**DOC2A, Double C2 domain alpha, Macaca fascicularis**

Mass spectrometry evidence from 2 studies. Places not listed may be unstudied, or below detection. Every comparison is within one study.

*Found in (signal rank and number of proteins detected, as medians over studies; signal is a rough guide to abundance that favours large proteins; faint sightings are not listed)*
  cerebral cortex [#1700 of 5300 (1 study)]
  spinal cord [#3400 of 5200 (1 study)]

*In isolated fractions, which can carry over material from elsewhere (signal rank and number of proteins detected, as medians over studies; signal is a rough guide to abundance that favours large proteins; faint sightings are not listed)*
  cerebral cortex, synaptosomes [#2200 of 7900 (1 study)]